== LOC100804026, MPN domain-containing protein, Glycine max ==

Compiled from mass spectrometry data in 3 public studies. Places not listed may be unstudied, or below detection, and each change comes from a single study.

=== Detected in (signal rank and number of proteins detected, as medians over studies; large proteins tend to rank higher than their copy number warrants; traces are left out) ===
root; no. 930 of 5500 (1 study)
radicle; no. 1500 of 3100 (1 study)
alternative protein food; no. 2400 of 4300 (1 study)